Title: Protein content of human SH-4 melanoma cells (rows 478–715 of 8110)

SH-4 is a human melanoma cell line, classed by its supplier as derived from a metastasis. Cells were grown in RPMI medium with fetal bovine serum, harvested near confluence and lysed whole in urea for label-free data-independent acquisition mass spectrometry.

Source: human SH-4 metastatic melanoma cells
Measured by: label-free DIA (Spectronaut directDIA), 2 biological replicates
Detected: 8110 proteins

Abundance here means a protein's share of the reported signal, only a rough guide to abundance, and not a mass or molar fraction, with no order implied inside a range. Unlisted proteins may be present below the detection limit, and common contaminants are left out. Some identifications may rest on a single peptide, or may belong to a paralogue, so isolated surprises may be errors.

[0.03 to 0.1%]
ACAT1 (Acetyl-CoA acetyltransferase, mitochondrial) [P24752]
ACAT2 (Acetyl-CoA acetyltransferase, cytosolic) [Q9BWD1]
ACP1 (Low molecular weight phosphotyrosine protein phosphatase) [P24666]
ACSL3 (Fatty acid CoA ligase Acsl3) [O95573]
ADRM1 (Proteasomal ubiquitin receptor ADRM1) [Q16186]
ADSS2 (Adenylosuccinate synthetase isozyme 2) [P30520]
AHNAK (Neuroblast differentiation-associated protein AHNAK) [Q09666]
ALDH2 (Aldehyde dehydrogenase, mitochondrial) [P05091]
ALDH7A1 (Alpha-aminoadipic semialdehyde dehydrogenase) [P49419]
ANXA4 (Annexin A4) [P09525]
AP2B1 (AP-2 complex subunit beta) [P63010]
ARF4 (ADP-ribosylation factor 4) [P18085]
ASAH1 (Acid ceramidase) [Q13510]
ASNS (Asparagine synthetase [glutamine-hydrolyzing]) [P08243]
ATAD3B (ATPase family AAA domain-containing protein 3B) [Q5T9A4]
ATP2A2 (Sarcoplasmic/endoplasmic reticulum calcium ATPase 2) [P16615]
ATP5F1C (ATP synthase F(1) complex subunit gamma, mitochondrial) [P36542]
ATP5F1D (ATP synthase F(1) complex subunit delta, mitochondrial) [P30049]
ATP5MK (ATP synthase F(0) complex subunit k, mitochondrial) [Q96IX5]
ATP5PD (ATP synthase peripheral stalk subunit d, mitochondrial) [O75947]
ATP5PO (ATP synthase peripheral stalk subunit OSCP, mitochondrial) [P48047]
ATP6V1E1 (V-type proton ATPase subunit E 1) [P36543]
BSG (Basigin) [P35613]
CAPZA1 (F-actin-capping protein subunit alpha-1) [P52907]
CAPZB (F-actin-capping protein subunit beta) [P47756]
CAST (Calpastatin) [P20810]
CBX3 (Chromobox protein homolog 3) [Q13185]
CCT6A (T-complex protein 1 subunit zeta) [P40227]
CD44 (CD44 antigen) [P16070]
CD63 (CD63 antigen) [P08962]
CDC37 (Hsp90 co-chaperone Cdc37) [Q16543]
CDK2 (Cyclin-dependent kinase 2) [P24941]
CNDP2 (Cytosolic non-specific dipeptidase) [Q96KP4]
COLGALT1 (Procollagen galactosyltransferase 1) [Q8NBJ5]
COPA (Coatomer subunit alpha) [P53621]
COPB2 (Coatomer subunit beta') [P35606]
COPG2 (Coatomer subunit gamma-2) [Q9UBF2]
COTL1 (Coactosin-like protein) [Q14019]
COX17 (Cytochrome c oxidase copper chaperone) [Q14061]
CPNE3 (Copine-3) [O75131]
CYC1 (Cytochrome c1, heme protein, mitochondrial) [P08574]
CYRIB (CYFIP-related Rac1 interactor B) [Q9NUQ9]
DARS2 (Aspartate--tRNA ligase, mitochondrial) [Q6PI48]
DBI (Acyl-CoA-binding protein) [P07108]
DBN1 (Drebrin) [Q16643]
DDT (D-dopachrome decarboxylase) [P30046]
DDX3X (ATP-dependent RNA helicase DDX3X) [O00571]
DEK (Protein DEK) [P35659]
DLAT (Dihydrolipoyllysine-residue acetyltransferase component of pyruvate dehydrogenase complex, mitochondrial) [P10515]
DLST (Dihydrolipoyllysine-residue succinyltransferase component of 2-oxoglutarate dehydrogenase complex, mitochondrial) [P36957]
DYNC1H1 (Cytoplasmic dynein 1 heavy chain 1) [Q14204]
ECHS1 (Enoyl-CoA hydratase, mitochondrial) [P30084]
EIF2S3 (Eukaryotic translation initiation factor 2 subunit 3) [P41091]
EIF3A (Eukaryotic translation initiation factor 3 subunit A) [Q14152]
EIF4G1 (Eukaryotic translation initiation factor 4 gamma 1) [Q04637]
EPRS1 (Bifunctional glutamate/proline--tRNA ligase) [P07814]
ERP44 (Endoplasmic reticulum resident protein 44) [Q9BS26]
ESD (S-formylglutathione hydrolase) [P10768]
ETFB (Electron transfer flavoprotein subunit beta) [P38117]
FARSA (Phenylalanine--tRNA ligase alpha subunit) [Q9Y285]
FH (Fumarate hydratase, mitochondrial) [P07954]
FKBP3 (Peptidyl-prolyl cis-trans isomerase FKBP3) [Q00688]
GALE (UDP-glucose 4-epimerase) [Q14376]
GARS1 (Glycine--tRNA ligase) [P41250]
GET3 (ATPase GET3) [O43681]
GNPDA1 (Glucosamine-6-phosphate deaminase 1) [P46926]
GSR (Glutathione reductase, mitochondrial) [P00390]
H1-2 (Histone H1.2) [P16403]
HDGF (Hepatoma-derived growth factor) [P51858]
HLA-B (HLA class I histocompatibility antigen, B alpha chain) [P01889]
HNRNPL (Heterogeneous nuclear ribonucleoprotein L) [P14866]
HNRNPR (Heterogeneous nuclear ribonucleoprotein R) [O43390]
HSD17B4 (Peroxisomal multifunctional enzyme type 2) [P51659]
HSPA4L (Heat shock 70 kDa protein 4L) [O95757]
IARS1 (Isoleucine--tRNA ligase, cytoplasmic) [P41252]
IDI1 (Isopentenyl-diphosphate Delta-isomerase 1) [Q13907]
IPO7 (Importin-7) [O95373]
IQGAP1 (Ras GTPase-activating-like protein IQGAP1) [P46940]
ITPA (Inosine triphosphate pyrophosphatase) [Q9BY32]
KPNA2 (Importin subunit alpha-1) [P52292]
LARS1 (Leucine--tRNA ligase, cytoplasmic) [Q9P2J5]
LMAN2 (Vesicular integral-membrane protein VIP36) [Q12907]
LRRC59 (Leucine-rich repeat-containing protein 59) [Q96AG4]
LUC7L2 (Putative RNA-binding protein Luc7-like 2) [Q9Y383]
MAPK1 (Mitogen-activated protein kinase 1) [P28482]
MAT2A (S-adenosylmethionine synthase isoform type-2) [P31153]
MCM2 (DNA replication licensing factor MCM2) [P49736]
MCM4 (DNA replication licensing factor MCM4) [P33991]
MCM6 (DNA replication licensing factor MCM6) [Q14566]
MGST3 (Glutathione S-transferase 3, mitochondrial) [O14880]
MTCH2 (Mitochondrial carrier homolog 2) [Q9Y6C9]
MTDH (Protein LYRIC) [Q86UE4]
NANS (N-acetylneuraminate-9-phosphate synthase) [Q9NR45]
NARS1 (Asparagine--tRNA ligase, cytoplasmic) [O43776]
NASP (Nuclear autoantigenic sperm protein) [P49321]
NDUFA5 (NADH dehydrogenase [ubiquinone] 1 alpha subcomplex subunit 5) [Q16718]
NDUFV2 (NADH dehydrogenase [ubiquinone] flavoprotein 2, mitochondrial) [P19404]
NIT2 (Omega-amidase NIT2) [Q9NQR4]
NQO1 (NAD(P)H dehydrogenase [quinone] 1) [P15559]
NSF (Vesicle-fusing ATPase) [P46459]
NSFL1C (NSFL1 cofactor p47) [Q9UNZ2]
NUDC (Nuclear migration protein nudC) [Q9Y266]
PAICS (Bifunctional phosphoribosylaminoimidazole carboxylase/phosphoribosylaminoimidazole succinocarboxamide synthetase) [P22234]
PDHB (Pyruvate dehydrogenase E1 component subunit beta, mitochondrial) [P11177]
PEPD (Xaa-Pro dipeptidase) [P12955]
PFKL (ATP-dependent 6-phosphofructokinase, liver type) [P17858]
PFKM (ATP-dependent 6-phosphofructokinase, muscle type) [P08237]
PFN2 (Profilin-2) [P35080]
PHGDH (D-3-phosphoglycerate dehydrogenase) [O43175]
PLIN3 (Perilipin-3) [O60664]
PLXNA1 (Plexin-A1) [Q9UIW2]
PNPO (Pyridoxine-5'-phosphate oxidase) [Q9NVS9]
PNPT1 (Polyribonucleotide nucleotidyltransferase 1, mitochondrial) [Q8TCS8]
PRDX4 (Peroxiredoxin-4) [Q13162]
PRMT1 (Protein arginine N-methyltransferase 1) [Q99873]
PRXL2A (Peroxiredoxin-like 2A) [Q9BRX8]
PSMA3 (Proteasome subunit alpha type-3) [P25788]
PSMB1 (Proteasome subunit beta type-1) [P20618]
PSMB6 (Proteasome subunit beta type-6) [P28072]
PSMC1 (26S proteasome regulatory subunit 4) [P62191]
PSMC4 (26S proteasome regulatory subunit 6B) [P43686]
PSMD14 (26S proteasome non-ATPase regulatory subunit 14) [O00487]
PYCR2 (Pyrroline-5-carboxylate reductase 2) [Q96C36]
RAB10 (Ras-related protein Rab-10) [P61026]
RAB1B (Ras-related protein Rab-1B) [Q9H0U4]
RBM3 (RNA-binding protein 3) [P98179]
RBM39 (RNA-binding protein 39) [Q14498]
RCC2 (Protein RCC2) [Q9P258]
RNPEP (Aminopeptidase B) [Q9H4A4]
RPL21 (Large ribosomal subunit protein eL21) [P46778]
RPL24 (Large ribosomal subunit protein eL24) [P83731]
RPS24 (Small ribosomal subunit protein eS24) [P62847]
RPS27L (Ribosomal protein eS27-like) [Q71UM5]
RUVBL2 (RuvB-like 2) [Q9Y230]
SEPTIN7 (Septin-7) [Q16181]
SF1 (Splicing factor 1) [Q15637]
SF3B1 (Splicing factor 3B subunit 1) [O75533]
SF3B3 (Splicing factor 3B subunit 3) [Q15393]
SFXN1 (Sideroflexin-1) [Q9H9B4]
SFXN3 (Sideroflexin-3) [Q9BWM7]
SHMT2 (Serine hydroxymethyltransferase, mitochondrial) [P34897]
SLC25A13 (Electrogenic aspartate/glutamate antiporter SLC25A13, mitochondrial) [Q9UJS0]
SLC35B2 (Adenosine 3'-phospho 5'-phosphosulfate transporter 1) [Q8TB61]
SNRNP70 (U1 small nuclear ribonucleoprotein 70 kDa) [P08621]
SNU13 (NHP2-like protein 1) [P55769]
SOD1 (Superoxide dismutase [Cu-Zn]) [P00441]
SPARC (SPARC) [P09486]
SPR (Sepiapterin reductase) [P35270]
SPRY4 (Protein sprouty homolog 4) [Q9C004]
SRP14 (Signal recognition particle 14 kDa protein) [P37108]
STOML2 (Stomatin-like protein 2, mitochondrial) [Q9UJZ1]
STX7 (Syntaxin-7) [O15400]
SUCLG2 (Succinate--CoA ligase [GDP-forming] subunit beta, mitochondrial) [Q96I99]
SUPT16H (FACT complex subunit SPT16) [Q9Y5B9]
TARS1 (Threonine--tRNA ligase 1, cytoplasmic) [P26639]
TBC1D4 (TBC1 domain family member 4) [O60343]
THRAP3 (Thyroid hormone receptor-associated protein 3) [Q9Y2W1]
TIMM13 (Mitochondrial import inner membrane translocase subunit Tim13) [Q9Y5L4]
TLN1 (Talin-1) [Q9Y490]
TPT1 (Translationally-controlled tumor protein) [P13693]
TRA2B (Transformer-2 protein homolog beta) [P62995]
TSN (Translin) [Q15631]
TXNDC17 (Thioredoxin domain-containing protein 17) [Q9BRA2]
TXNDC5 (Thioredoxin domain-containing protein 5) [Q8NBS9]
TXNRD1 (Thioredoxin reductase 1, cytoplasmic) [Q16881]
U2AF2 (Splicing factor U2AF 65 kDa subunit) [P26368]
UBA2 (SUMO-activating enzyme subunit 2) [Q9UBT2]
UBE2V2 (Ubiquitin-conjugating enzyme E2 variant 2) [Q15819]
UGP2 (UTP--glucose-1-phosphate uridylyltransferase) [Q16851]
USP14 (Ubiquitin carboxyl-terminal hydrolase 14) [P54578]
USP5 (Ubiquitin carboxyl-terminal hydrolase 5) [P45974]
VCL (Vinculin) [P18206]
YARS1 (Tyrosine--tRNA ligase, cytoplasmic) [P54577]

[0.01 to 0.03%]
AARS1 (Alanine--tRNA ligase, cytoplasmic) [P49588]
ACTR2 (Actin-related protein 2) [P61160]
AK3 (GTP:AMP phosphotransferase AK3, mitochondrial) [Q9UIJ7]
ARMC9 (LisH domain-containing protein ARMC9) [Q7Z3E5]
ARPC1B (Actin-related protein 2/3 complex subunit 1B) [O15143]
ATP5ME (ATP synthase F(0) complex subunit e, mitochondrial) [P56385]
ATP6V1A (V-type proton ATPase catalytic subunit A) [P38606]
BOLA2 (BolA-like protein 2) [Q9H3K6]
BTF3 (Transcription factor BTF3) [P20290]
BUB3 (Mitotic checkpoint protein BUB3) [O43684]
CDK1 (Cyclin-dependent kinase 1) [P06493]
CORO1B (Coronin-1B) [Q9BR76]
COX6C (Cytochrome c oxidase subunit 6C) [P09669]
DDX6 (Probable ATP-dependent RNA helicase DDX6) [P26196]
DLD (Dihydrolipoyl dehydrogenase, mitochondrial) [P09622]
EEF1A2 (Elongation factor 1-alpha 2) [Q05639]
EIF3B (Eukaryotic translation initiation factor 3 subunit B) [P55884]
EIF3G (Eukaryotic translation initiation factor 3 subunit G) [O75821]
ENOPH1 (Enolase-phosphatase E1) [Q9UHY7]
ENTPD1 (Ectonucleoside triphosphate diphosphohydrolase 1) [P49961]
ERH (Enhancer of rudimentary homolog) [P84090]
FUS (RNA-binding protein FUS) [P35637]
GART (Trifunctional purine biosynthetic protein adenosine-3) [P22102]
GNAI2 (Guanine nucleotide-binding protein G(i) subunit alpha-2) [P04899]
GNS (N-acetylglucosamine-6-sulfatase) [P15586]
GRSF1 (G-rich sequence factor 1) [Q12849]
GSS (Glutathione synthetase) [P48637]
HARS1 (Histidine--tRNA ligase, cytoplasmic) [P12081]
HLA-C (HLA class I histocompatibility antigen, C alpha chain) [P10321]
HNRNPA0 (Heterogeneous nuclear ribonucleoprotein A0) [Q13151]
HNRNPH3 (Heterogeneous nuclear ribonucleoprotein H3) [P31942]
HS1BP3 (HCLS1-binding protein 3) [Q53T59]
IDH3A (Isocitrate dehydrogenase [NAD] subunit alpha, mitochondrial) [P50213]
KARS1 (Lysine--tRNA ligase) [Q15046]
KIF21A (Kinesin-like protein KIF21A) [Q7Z4S6]
LSM8 (U6 snRNA-associated Sm-like protein LSm8) [O95777]
MYL12B/MYL12A (Myosin regulatory light chain 12B) [O14950]
NDUFS2 (NADH dehydrogenase [ubiquinone] iron-sulfur protein 2, mitochondrial) [O75306]
PBDC1 (Protein PBDC1) [Q9BVG4]
PGM1 (Phosphoglucomutase-1) [P36871]
PPA1 (Inorganic pyrophosphatase) [Q15181]
PPP1CB (Serine/threonine-protein phosphatase PP1-beta catalytic subunit) [P62140]
PRPF19 (Pre-mRNA-processing factor 19) [Q9UMS4]
PSMA2 (Proteasome subunit alpha type-2) [P25787]
PSMB3 (Proteasome subunit beta type-3) [P49720]
PSMC2 (26S proteasome regulatory subunit 7) [P35998]
PSMC5 (26S proteasome regulatory subunit 8) [P62195]
PSMD11 (26S proteasome non-ATPase regulatory subunit 11) [O00231]
PSMD2 (26S proteasome non-ATPase regulatory subunit 2) [Q13200]
RAD23B (UV excision repair protein RAD23 homolog B) [P54727]
RCN1 (Reticulocalbin-1) [Q15293]
RCN2 (Reticulocalbin-2) [Q14257]
RPN2 (Dolichyl-diphosphooligosaccharide--protein glycosyltransferase subunit 2) [P04844]
RPS15 (Small ribosomal subunit protein uS19) [P62841]
SBDS (Ribosome maturation protein SBDS) [Q9Y3A5]
SERPINH1 (Serpin H1) [P50454]
SSRP1 (FACT complex subunit SSRP1) [Q08945]
SUMO1 (Small ubiquitin-related modifier 1) [P63165]
TBCB (Tubulin-folding cofactor B) [Q99426]
TCEA1 (Transcription elongation factor A protein 1) [P23193]
TFG (Protein TFG) [Q92734]
TMEM109 (Voltage-gated monoatomic cation channel TMEM109) [Q9BVC6]
TPD52 (Tumor protein D52) [P55327]
UGGT1 (UDP-glucose:glycoprotein glucosyltransferase 1) [Q9NYU2]
UQCRB (Cytochrome b-c1 complex subunit 7) [P14927]